# Bos taurus CDC37 (Hsp90 co-chaperone Cdc37)

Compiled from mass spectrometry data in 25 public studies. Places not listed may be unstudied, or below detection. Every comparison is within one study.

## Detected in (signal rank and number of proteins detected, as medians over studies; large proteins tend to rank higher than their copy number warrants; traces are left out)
  testis  no. 330 of 4400 (1 study)
  submandibular gland  no. 340 of 3100 (1 study)
  myoblasts  no. 650 of 4800 (1 study)
  cerebral cortex  no. 360 of 1200 (1 study)
  corpus luteum  no. 440 of 1700 (1 study)
  8-12 cell embryo  no. 420 of 1600 (1 study)
  rumen wall  no. 250 of 560 (1 study)
  4-6 cell embryo  no. 450 of 1600 (1 study)
  oocytes  no. 320 of 700 (2 studies, 280 to 360)
  embryo  no. 520 of 1700 (1 study)
  milk somatic cells  no. 490 of 1500 (1 study)
  arcuate nucleus  no. 830 of 4300 (1 study)
  rumen epithelium  no. 710 of 3000 (1 study)
  kidney  no. 1100 of 5200 (1 study)
  granulosa cells  no. 1000 of 4100 (1 study)
  blastocyst  no. 740 of 2200 (2 studies, 630 to 840)
  anterior pituitary  no. 990 of 3800 (1 study)
  cumulus cells  no. 770 of 2100 (1 study)
  vitreous humor  no. 630 of 1200 (1 study)
  endometrial epithelial cells  no. 810 of 1700 (1 study)
  peripheral blood lymphocytes  no. 900 of 1900 (1 study)
  sperm  no. 1200 of 2100 (2 studies)
  MDBK cells  no. 1500 of 3100 (1 study)
  MDBK cells (Bos taurus with Caprine alphaherpesvirus 1)  no. 1500 of 3100 (1 study)

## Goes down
  primary bovine myoblast lines derived from skeletal muscle and expanded in culture; conventional differentiation medium vs undifferentiated myoblasts in myoblast medium: 1.7-fold (n=2)

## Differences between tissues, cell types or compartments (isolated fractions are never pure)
  insoluble fraction of lens cortex fiber cells from bovine lenses; outer cortex region 1 vs outer cortex region 2: 3.4-fold higher (n=4)